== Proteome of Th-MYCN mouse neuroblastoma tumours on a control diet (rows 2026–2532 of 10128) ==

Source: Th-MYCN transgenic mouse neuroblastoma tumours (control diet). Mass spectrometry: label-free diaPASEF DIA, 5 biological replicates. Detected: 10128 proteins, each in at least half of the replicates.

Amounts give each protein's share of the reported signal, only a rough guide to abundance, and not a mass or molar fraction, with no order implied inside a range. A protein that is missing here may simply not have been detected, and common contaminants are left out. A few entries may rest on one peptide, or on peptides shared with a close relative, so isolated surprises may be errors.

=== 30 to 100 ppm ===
Aacs Acetoacetyl-CoA synthetase
Aamp Angio-associated migratory cell protein
Abcd3 ATP-binding cassette sub-family D member 3
Abhd12 Lysophosphatidylserine lipase ABHD12
Abi2 Abl interactor 2
Acacb Acetyl-CoA carboxylase 2
Acot1 Acyl-coenzyme A thioesterase 1
Acyp1 Acylphosphatase-1
Adgrg1 Adhesion G-protein coupled receptor G1
Adi1 Acireductone dioxygenase
Ado 2-aminoethanethiol dioxygenase
Adprs ADP-ribosylhydrolase ARH3
Ak5 Adenylate kinase isoenzyme 5
Akr7a2 Aflatoxin B1 aldehyde reductase member 2
Aldh16a1 Aldehyde dehydrogenase family 16 member A1
Aldh5a1 Succinate-semialdehyde dehydrogenase, mitochondrial
Aldh7a1 Alpha-aminoadipic semialdehyde dehydrogenase
Anapc4 Anaphase-promoting complex subunit 4
Ank2 Ankyrin-2
Ank3 Ankyrin-3
Ankrd17 Ankyrin repeat domain-containing protein 17
Anxa7 Annexin A7
Ap1s1 AP-1 complex subunit sigma-1A
Apoc1 Apolipoprotein C-I
Appl1 DCC-interacting protein 13-alpha
Araf Serine/threonine-protein kinase A-Raf
Arfgap2 ADP-ribosylation factor GTPase-activating protein 2
Arfgef1 Brefeldin A-inhibited guanine nucleotide-exchange protein 1
Arhgdib Rho GDP-dissociation inhibitor 2
Arhgef7 Rho guanine nucleotide exchange factor 7
Arid1a AT-rich interaction domain 1A
Asl Argininosuccinate lyase
Aspn Asporin
Ass1 Argininosuccinate synthase
Atg4b Cysteine protease ATG4B
Atg7 Ubiquitin-like modifier-activating enzyme ATG7
Atl2 Atlastin-2
Atl3 Atlastin-3
Atp1a3 Sodium/potassium-transporting ATPase subunit alpha
Auh Methylglutaconyl-CoA hydratase, mitochondrial
Bag2 BAG family molecular chaperone regulator 2
Bcap31 B-cell receptor-associated protein 31
Bnip1 Vesicle transport protein SEC20
Brd3 Bromodomain-containing protein 3
Bri3bp BRI3-binding protein
Brpf1 Peregrin
Btaf1 B-TFIID TATA-box binding protein associated factor 1
C4b Complement C4-B
C8g Complement component C8 gamma chain
Cab39l Calcium-binding protein 39-like
Camk1d Calcium/calmodulin-dependent protein kinase type 1D
Camkv CaM kinase-like vesicle-associated protein
Capns1 Calpain small subunit 1
Ccdc12 Coiled-coil domain-containing protein 12
Ccdc86 Coiled-coil domain-containing protein 86
Cd2bp2 CD2 antigen cytoplasmic tail-binding protein 2
Cd47 Leukocyte surface antigen CD47
Cdc73 Parafibromin
Cdh23 Cadherin-23
Cdk9 Cyclin-dependent kinase 9
Cdkn2c Cyclin-dependent kinase 4 inhibitor C
Cep170 Centrosomal protein of 170 kDa
Ces1d Carboxylesterase 1D
Cfap20 Cilia- and flagella-associated protein 20
Cggbp1 CGG triplet repeat-binding protein 1
Champ1 Chromosome alignment-maintaining phosphoprotein 1
Chlsn Cholesin
Chmp1a Charged multivesicular body protein 1a
Chmp1b1 Charged multivesicular body protein 1B1
Chmp2a Charged multivesicular body protein 2a
Chmp7 Charged multivesicular body protein 7
Chpf Chondroitin sulfate synthase 2
Ciao3 Cytosolic iron-sulfur assembly component 3
Cks1b Cyclin-dependent kinases regulatory subunit 1
Clasp2 CLIP-associating protein 2
Clip2 CAP-Gly domain-containing linker protein 2
Clpb Mitochondrial disaggregase
Clpx ATP-dependent clpX-like chaperone, mitochondrial
Cnih4 Protein cornichon homolog 4
Cnnm2 Metal transporter CNNM2
Cntfr Ciliary neurotrophic factor receptor subunit alpha
Coa3 Cytochrome c oxidase assembly factor 3 homolog, mitochondrial
Coa7 Cytochrome c oxidase assembly factor 7
Comt Catechol O-methyltransferase
Comtd1 Catechol O-methyltransferase domain-containing protein 1
Cops7a COP9 signalosome complex subunit 7a
Coq9 Ubiquinone biosynthesis protein COQ9, mitochondrial
Coro7 Coronin-7
Cpne3 Copine-3
Cpsf2 Cleavage and polyadenylation specificity factor subunit 2
Cpsf3 Cleavage and polyadenylation specificity factor subunit 3
Cpsf7 Cleavage and polyadenylation specificity factor subunit 7
Creb1 Cyclic AMP-responsive element-binding protein 1
Crnkl1 Crooked neck-like protein 1
Cryzl1 Quinone oxidoreductase-like protein 1
Csnk1e Casein kinase I isoform epsilon
Cstf3 Cleavage stimulation factor subunit 3
Ctc1 CST complex subunit CTC1
Ctcf Transcriptional repressor CTCF
Ctdp1 RNA polymerase II subunit A C-terminal domain phosphatase
Ctnna1 Catenin alpha-1
Ctps2 CTP synthase 2
Ctsa Lysosomal protective protein
Ctsc Dipeptidyl peptidase 1
Ctss Cathepsin S
Cul2 Cullin-2
Cul3 Cullin-3
Cuta Protein CutA
Cwc15 Spliceosome-associated protein CWC15 homolog
Cwc22 Pre-mRNA-splicing factor CWC22 homolog
Cxadr Coxsackievirus and adenovirus receptor homolog
Cyfip2 Cytoplasmic FMR1-interacting protein 2
Cyp2b10 Cytochrome P450
Czib CXXC motif containing zinc binding protein
Dach1 Dachshund homolog 1
Dbnl Drebrin-like protein
Dck Deoxycytidine kinase
Dcn Decorin
Dctn4 Dynactin subunit 4
Dctpp1 dCTP pyrophosphatase 1
Dcun1d5 DCN1-like protein 5
Ddx50 ATP-dependent RNA helicase DDX50
Ddx54 ATP-dependent RNA helicase DDX54
Ddx56 Probable ATP-dependent RNA helicase DDX56
Dhrs11 Dehydrogenase/reductase SDR family member 11
Dhrs7b Dehydrogenase/reductase SDR family member 7B
Dhx29 ATP-dependent RNA helicase DHX29
Dis3l2 DIS3-like exonuclease 2
Dlgap4 Disks large-associated protein 4
Dmap1 DNA methyltransferase 1-associated protein 1
Dnajc17 DnaJ homolog subfamily C member 17
Dnajc3 DnaJ homolog subfamily C member 3
Dock11 Dedicator of cytokinesis protein 11
Dock7 Dedicator of cytokinesis protein 7
Dpf2 Zinc finger protein ubi-d4
Drap1 Dr1-associated corepressor
Dync2i1 Cytoplasmic dynein 2 intermediate chain 1
Echs1 Enoyl-CoA hydratase, mitochondrial
Eef1akmt1 EEF1A lysine methyltransferase 1
Egfr Epidermal growth factor receptor
Eif1 Eukaryotic translation initiation factor 1
Eif2b2 Translation initiation factor eIF2B subunit beta
Eif4g3 Eukaryotic translation initiation factor 4 gamma, 3
Eif5b Eukaryotic translation initiation factor 5B
Emc2 ER membrane protein complex subunit 2
Emc3 ER membrane protein complex subunit 3
Emc7 Endoplasmic reticulum membrane protein complex subunit 7
Emg1 Ribosomal RNA small subunit methyltransferase NEP1
Erlin2 Erlin-2
Erp44 Endoplasmic reticulum resident protein 44
Exoc4 Exocyst complex component 4
Exosc10 Exosome complex component 10
Exosc2 Exosome complex component RRP4
Exosc8 Exosome complex component RRP43
Fabp3 Fatty acid-binding protein, heart
Fads2 Acyl-CoA 6-desaturase
Faf2 FAS-associated factor 2
Fah Fumarylacetoacetase
Fam98a Protein FAM98A
Far1 Fatty acyl-CoA reductase 1
Fat3 Protocadherin Fat 3
Fbxl18 F-box and leucine-rich repeat protein 18
Fermt3 Fermitin family homolog 3
Fip1l1 Pre-mRNA 3'-end-processing factor FIP1
Fmr1 Fragile X messenger ribonucleoprotein 1
Fndc3a Fibronectin type-III domain-containing protein 3A
Fnta Protein farnesyltransferase/geranylgeranyltransferase type-1 subunit alpha
Frg1 Protein FRG1
Frk Tyrosine-protein kinase FRK
Gaa Lysosomal alpha-glucosidase
Gamt Guanidinoacetate N-methyltransferase
Gdap1l1 Ganglioside-induced differentiation-associated protein 1-like 1
Get4 Golgi to ER traffic protein 4 homolog
Gimap9 GTPase IMAP family member 9
Git1 ARF GTPase-activating protein GIT1
Gltp Glycolipid transfer protein
Gm20547 Complement C2
Gm2a Ganglioside GM2 activator
Gnl1 Guanine nucleotide-binding protein-like 1
Gnpda1 Glucosamine-6-phosphate deaminase 1
Gorasp2 Golgi reassembly-stacking protein 2
Gpd1l Glycerol-3-phosphate dehydrogenase 1-like protein
Gpld1 Phosphatidylinositol-glycan-specific phospholipase D
Gprin1 G protein-regulated inducer of neurite outgrowth 1
Gsk3b Glycogen synthase kinase-3 beta
Gsr Glutathione reductase, mitochondrial
Gtf3c3 General transcription factor IIIC, polypeptide 3
Gtf3c4 General transcription factor 3C polypeptide 4
Guk1 Guanylate kinase
Hbs1l HBS1-like protein
Hccs Holocytochrome c-type synthase
Hectd1 E3 ubiquitin-protein ligase
Hexa Beta-hexosaminidase subunit alpha
Hmox1 Heme oxygenase 1
Hnrnpul1 Heterogeneous nuclear ribonucleoprotein U-like protein 1
Hook3 Protein Hook homolog 3
Hsd17b10 3-hydroxyacyl-CoA dehydrogenase type-2
Hsdl1 Inactive hydroxysteroid dehydrogenase-like protein 1
Hsf1 Heat shock factor protein 1
Hspa4l Heat shock 70 kDa protein 4L
Htatsf1 17S U2 SnRNP complex component HTATSF1
Htra2 Serine protease HTRA2, mitochondrial
Igf2r Cation-independent mannose-6-phosphate receptor
Ighg2b Immunoglobulin heavy constant gamma 2B
Igsf8 Immunoglobulin superfamily member 8
Ik Protein Red
Ints1 Integrator complex subunit 1
Ints12 Integrator complex subunit 12
Ipo11 Importin-11
Irf2bp2 Interferon regulatory factor 2-binding protein 2
Jagn1 Protein jagunal homolog 1
Kdm1a Lysine-specific histone demethylase 1A
Kif11 Kinesin-like protein KIF11
Kif2c Kinesin-like protein KIF2C
Klra17 Killer cell lectin-like receptor, subfamily A, member 17
Ktn1 Kinectin
Lancl1 Glutathione S-transferase LANCL1
Lancl2 LanC-like protein 2
Lcmt1 Leucine carboxyl methyltransferase 1
Leo1 RNA polymerase-associated protein LEO1
Lig3 DNA ligase
Llph Protein LLP homolog
Lnpk Endoplasmic reticulum junction formation protein lunapark
Lpcat1 Lysophosphatidylcholine acyltransferase 1
Lrpap1 Alpha-2-macroglobulin receptor-associated protein
Lsg1 Large subunit GTPase 1 homolog
Lsm14b Protein LSM14 homolog B
Lypla1 Acyl-protein thioesterase 1
Mak16 Protein MAK16 homolog
Map1lc3b Microtubule-associated protein 1 light chain 3 beta
Map2k1 Dual specificity mitogen-activated protein kinase kinase 1
Map2k4 Dual specificity mitogen-activated protein kinase kinase 4
Map3k4 Mitogen-activated protein kinase kinase kinase 4
Map4k4 non-specific serine/threonine protein kinase
Mapk8ip3 C-Jun-amino-terminal kinase-interacting protein 3
Marchf5 E3 ubiquitin-protein ligase MARCHF5
Mark2 Serine/threonine-protein kinase MARK2
Mbd3 Methyl-CpG-binding domain protein 3
Mcm8 DNA helicase MCM8
Mdc1 Mediator of DNA damage checkpoint protein 1
Mdn1 Midasin
Me2 NAD-dependent malic enzyme, mitochondrial
Memo1 Protein MEMO1
Mesd LRP chaperone MESD
Mettl16 RNA N(6)-adenosine-methyltransferase METTL16
Mien1 Migration and invasion enhancer 1
Mmut Methylmalonyl-CoA mutase, mitochondrial
Mrpl13 Large ribosomal subunit protein uL13m
Mrpl15 Large ribosomal subunit protein uL15m
Mrpl17 Large ribosomal subunit protein bL17m
Mrpl21 Large ribosomal subunit protein bL21m
Mrpl22 Large ribosomal subunit protein uL22m
Mrpl38 Large ribosomal subunit protein mL38
Mrpl4 Large ribosomal subunit protein uL4m
Mrpl41 Large ribosomal subunit protein mL41
Mrpl46 Large ribosomal subunit protein mL46
Mrpl58 Large ribosomal subunit protein mL62
Mrps22 Small ribosomal subunit protein mS22
Mrps24 Small ribosomal subunit protein uS3m
Mrps26 Small ribosomal subunit protein mS26
Mrps27 Small ribosomal subunit protein mS27
Mrps34 Small ribosomal subunit protein mS34
Msto1 Protein misato homolog 1
Mtco1 Cytochrome c oxidase subunit 1
Myl9 Myosin regulatory light polypeptide 9
Myo1c Unconventional myosin-Ic
Myo7a Unconventional myosin-VIIa
Nae1 NEDD8-activating enzyme E1 regulatory subunit
Nav1 Neuron navigator 1
Ncbp2 Nuclear cap-binding protein subunit 2
Nceh1 Neutral cholesterol ester hydrolase 1
Ncln BOS complex subunit NCLN
Ncstn Nicastrin
Ndufa11 NADH dehydrogenase [ubiquinone] 1 alpha subcomplex subunit 11
Ndufa6 NADH dehydrogenase [ubiquinone] 1 alpha subcomplex subunit 6
Ndufaf2 NADH dehydrogenase [ubiquinone] 1 alpha subcomplex assembly factor 2
Ndufs5 NADH dehydrogenase [ubiquinone] iron-sulfur protein 5
Ndufs6 NADH dehydrogenase [ubiquinone] iron-sulfur protein 6, mitochondrial
Necap1 Adaptin ear-binding coat-associated protein 1
Nefh Neurofilament heavy polypeptide
Nemf Ribosome quality control complex subunit NEMF
Nfyb Nuclear transcription factor Y subunit beta
Nifk MKI67 FHA domain-interacting nucleolar phosphoprotein
Nip7 60S ribosome subunit biogenesis protein NIP7 homolog
Nipbl Nipped-B-like protein
Nnt NAD(P) transhydrogenase, mitochondrial
Nob1 RNA-binding protein NOB1
Noc3l Nucleolar complex protein 3 homolog
Noc4l Nucleolar complex protein 4 homolog
Nol10 Nucleolar protein 10
Nop14 Nucleolar protein 14
Nosip Nitric oxide synthase-interacting protein
Npm3 Nucleoplasmin-3
Nrm Nurim
Nt5c2 Cytosolic purine 5'-nucleotidase
Nubp2 Cytosolic Fe-S cluster assembly factor NUBP2
Nucb2 Nucleobindin-2
Nudt16l1 Tudor-interacting repair regulator protein
Nup107 Nuclear pore complex protein Nup107
Nup210 Nuclear pore membrane glycoprotein 210
Nup50 Nuclear pore complex protein Nup50
Nup58 Nucleoporin p58/p45
Nup88 Nuclear pore complex protein Nup88
Nvl Nuclear valosin-containing protein-like
Ogdhl 2-oxoglutarate dehydrogenase-like, mitochondrial
Osbp Oxysterol-binding protein 1
Osgep tRNA N6-adenosine threonylcarbamoyltransferase
Pak1ip1 p21-activated protein kinase-interacting protein 1
Papola Poly(A) polymerase alpha
Pbrm1 Protein polybromo-1
Pcnp PEST proteolytic signal-containing nuclear protein
Pdcl3 Phosducin-like protein 3
Pds5a Sister chromatid cohesion protein PDS5 homolog A
Pdxk Pyridoxal kinase
Pea15 Astrocytic phosphoprotein PEA-15
Pef1 Peflin
Pgm2 Phosphopentomutase
Phax Phosphorylated adapter RNA export protein
Phf21b PHD finger protein 21B
Phf6 PHD finger protein 6
Pip4k2a Phosphatidylinositol 5-phosphate 4-kinase type-2 alpha
Pitpnm3 Membrane-associated phosphatidylinositol transfer protein 3
Pklr Pyruvate kinase
Pkn2 Serine/threonine-protein kinase N2
Plxnb2 Plexin-B2
Pmpca Mitochondrial-processing peptidase subunit alpha
Pno1 RNA-binding protein PNO1
Pnpo Pyridoxine-5'-phosphate oxidase
Pnpt1 Polyribonucleotide nucleotidyltransferase 1, mitochondrial
Poldip2 Polymerase delta-interacting protein 2
Polr1b DNA-directed RNA polymerase I subunit RPA2
Polr2a DNA-directed RNA polymerase II subunit RPB1
Polr2b DNA-directed RNA polymerase II subunit RPB2
Polr2g DNA-directed RNA polymerase II subunit RPB7
Polr2h DNA-directed RNA polymerases I, II, and III subunit RPABC3
Pon1 Serum paraoxonase/arylesterase 1
Ppfia2 Liprin-alpha-2
Ppm1b Protein phosphatase 1B
Ppp1r12a Protein phosphatase 1 regulatory subunit 12A
Ppp1r14b Protein phosphatase 1 regulatory subunit 14B
Ppp2r5e Serine/threonine-protein phosphatase 2A 56 kDa regulatory subunit epsilon isoform
Ppp3ca Protein phosphatase 3 catalytic subunit alpha
Ppp3r1 Calcineurin subunit B type 1
Ppp4r3b Serine/threonine-protein phosphatase 4 regulatory subunit 3B
Preb Guanine nucleotide-exchange factor SEC12
Prelp Prolargin
Prim2 DNA primase large subunit
Prox1 Prospero homeobox protein 1
Prrc1 Protein PRRC1
Psmb8 Proteasome subunit beta type-8
Psmf1 Proteasome inhibitor PI31 subunit
Psmg2 Proteasome assembly chaperone 2
Ptms Parathymosin
Ptpn1 Tyrosine-protein phosphatase non-receptor type 1
Ptpn6 Tyrosine-protein phosphatase non-receptor type 6
Ptprc Receptor-type tyrosine-protein phosphatase C
Ptprf Receptor-type tyrosine-protein phosphatase F
Pum2 Pumilio RNA-binding family member 2
Pus7 Pseudouridylate synthase 7 homolog
Pxdn Peroxidasin homolog
Pygb Glycogen phosphorylase, brain form
Qtrt1 Queuine tRNA-ribosyltransferase catalytic subunit 1
Rab21 Ras-related protein Rab-21
Rab27b Ras-related protein Rab-27B
Rab5a Ras-related protein Rab-5A
Rab9a Ras-related protein Rab-9A
Rabggta Geranylgeranyl transferase type-2 subunit alpha
Rap1b Ras-related protein Rap-1b
Rbbp5 Retinoblastoma-binding protein 5
Rbfox2 RNA binding protein fox-1 homolog 2
Rbm12 RNA-binding protein 12
Rbm22 Pre-mRNA-splicing factor RBM22
Rbm42 RNA-binding protein 42
Rbmxl1 RNA binding motif protein, X-linked-like-1
Rcl1 RNA 3'-terminal phosphate cyclase-like protein
Rcn3 Reticulocalbin-3
Rgn Regucalcin
Rhoa Transforming protein RhoA
Rhog Rho-related GTP-binding protein RhoG
Rhot1 Mitochondrial Rho GTPase 1
Rida 2-iminobutanoate/2-iminopropanoate deaminase
Rnaseh2b Ribonuclease H2 subunit B
Rnf20 E3 ubiquitin-protein ligase BRE1A
Rnpep Aminopeptidase B
RO60 RNA-binding protein Ro60
Rprd1a Regulation of nuclear pre-mRNA domain-containing protein 1A
Rps19bp1 Active regulator of SIRT1
Rps6ka3 Ribosomal protein S6 kinase alpha-3
Rsf1 Remodeling and spacing factor 1
Rtl8b CAAX box 1 homolog A (Human)
Rtn3 Reticulon-3
S100a4 Protein S100-A4
S100a9 Protein S100-A9
Safb2 Scaffold attachment factor B2
Sart1 U4/U6.U5 tri-snRNP-associated protein 1
Scp2 Sterol carrier protein 2
Sec11c Signal peptidase complex catalytic subunit SEC11C
Sec13 Protein SEC13 homolog
Selenbp1 Methanethiol oxidase
Serpina6 Corticosteroid-binding globulin
Serpinb1a Leukocyte elastase inhibitor A
Setd2 Histone-lysine N-methyltransferase SETD2
Setd3 Actin-histidine N-methyltransferase
Sfr1 Swi5-dependent recombination DNA repair protein 1 homolog
Sh3gl1 Endophilin-A2
Sh3glb1 Endophilin-B1
Skic2 Superkiller complex protein 2
Skic8 Superkiller complex protein 8
Slc29a1 Equilibrative nucleoside transporter 1
Slc4a1ap Solute carrier family 4 (anion exchanger), member 1, adaptor protein
Slirp SRA stem-loop-interacting RNA-binding protein, mitochondrial
Slk STE20-like serine/threonine-protein kinase
Slx9 Ribosome biogenesis protein SLX9 homolog
Smarcad1 SWI/SNF-related matrix-associated actin-dependent regulator of chromatin subfamily A containing DEAD/H box 1
Smarcd2 SWI/SNF-related matrix-associated actin-dependent regulator of chromatin subfamily D member 2
Smchd1 Structural maintenance of chromosomes flexible hinge domain-containing protein 1
Sms Spermine synthase
Snap91 Clathrin coat assembly protein AP180
Snca Alpha-synuclein
Snx27 Sorting nexin-27
Sord Sorbitol dehydrogenase
Srek1 Splicing regulatory glutamine/lysine-rich protein 1
Srl Sarcalumenin
Srpra Signal recognition particle receptor subunit alpha
Srrm1 Serine/arginine repetitive matrix protein 1
Stag1 Cohesin subunit SA-1
Stk25 Serine/threonine-protein kinase 25
Stom Stomatin
Strbp Spermatid perinuclear RNA-binding protein
Strn3 Striatin-3
Suclg1 Succinate--CoA ligase [ADP/GDP-forming] subunit alpha, mitochondrial
Sumo3 Small ubiquitin-related modifier 3
Surf6 Surfeit locus protein 6
Sympk Symplekin
Syngr1 Synaptogyrin-1
Syt1 Synaptotagmin-1
Tbc1d17 TBC1 domain family member 17
Tbcd Tubulin-specific chaperone D
Tbrg4 FAST kinase domain-containing protein 4
Tcf4 Transcription factor 4
Tdrkh Tudor and KH domain-containing protein
Tex10 Testis-expressed protein 10
Tgfbi Transforming growth factor-beta-induced protein ig-h3
Thada tRNA (32-2'-O)-methyltransferase regulator THADA
Thoc2 THO complex subunit 2
Thoc3 THO complex subunit 3
Thumpd3 tRNA (guanine(6)-N(2))-methyltransferase THUMP3
Thy1 Thy-1 membrane glycoprotein
Timm8b Mitochondrial import inner membrane translocase subunit Tim8 B
Tle1 Transducin-like enhancer of split 1
Tlr13 Toll-like receptor 13
Tmed5 Transmembrane emp24 domain-containing protein 5
Tmed7 Transmembrane emp24 domain-containing protein 7
Tmem11 Transmembrane protein 11, mitochondrial
Tmem167a Protein kish-A
Tmem43 Transmembrane protein 43
Tmx4 Thioredoxin-related transmembrane protein 4
Tor1aip1 Torsin-1A-interacting protein 1
Tp53bp1 TP53-binding protein 1
Trim33 E3 ubiquitin-protein ligase TRIM33
Trim35 E3 ubiquitin-protein ligase TRIM35
Trip12 E3 ubiquitin-protein ligase TRIP12
Trip13 Pachytene checkpoint protein 2 homolog
Trir Telomerase RNA component interacting RNase
Trmt1 tRNA (guanine(26)-N(2))-dimethyltransferase
Trmt11 tRNA (guanine(10)-N(2))-methyltransferase TRMT11
Tsg101 Tumor susceptibility gene 101 protein
Ttn Titin
Tubal3 Tubulin alpha chain-like 3
Tubgcp2 Gamma-tubulin complex component 2
Tubgcp3 Gamma-tubulin complex component 3
Twf2 Twinfilin-2
Txn2 Thioredoxin, mitochondrial
Uap1l1 UDP-N-acetylhexosamine pyrophosphorylase-like protein 1
Ube2r2 Ubiquitin-conjugating enzyme E2 R2
Ubl5 Ubiquitin-like protein 5
Uckl1 Uridine-cytidine kinase-like 1
Uhrf1 E3 ubiquitin-protein ligase UHRF1
Unc45a Protein unc-45 homolog A
Usp11 Ubiquitin carboxyl-terminal hydrolase 11
Utp14a U3 small nucleolar RNA-associated protein 14 homolog A
Utp18 U3 small nucleolar RNA-associated protein 18 homolog
Utp20 Small subunit processome component 20 homolog
Utp4 U3 small nucleolar RNA-associated protein 4 homolog
Utp6 U3 small nucleolar RNA-associated protein 6 homolog
Vac14 Protein VAC14 homolog
Vasp Vasodilator-stimulated phosphoprotein
Vat1l Synaptic vesicle membrane protein VAT-1 homolog-like
Vps4a Vacuolar protein sorting-associated protein 4A
Vta1 Vacuolar protein sorting-associated protein VTA1 homolog
Wbp11 WW domain-binding protein 11
Wdhd1 WD repeat and HMG-box DNA-binding protein 1
Wdr11 WD repeat-containing protein 11
Wdr12 Ribosome biogenesis protein WDR12
Wdr46 WD repeat-containing protein 46
Wdr75 WD repeat-containing protein 75
Xab2 Pre-mRNA-splicing factor SYF1
Xpot Exportin-T
Ylpm1 YLP motif-containing protein 1
Yme1l1 ATP-dependent zinc metalloprotease YME1L1
Ythdf2 YTH domain-containing family protein 2
Yy1 Transcriptional repressor protein YY1
Zc3h11a Zinc finger CCCH domain-containing protein 11A
Zcchc8 Zinc finger CCHC domain-containing protein 8
Zfr Zinc finger RNA-binding protein
Zmpste24 CAAX prenyl protease 1 homolog
Zranb2 Zinc finger Ran-binding domain-containing protein 2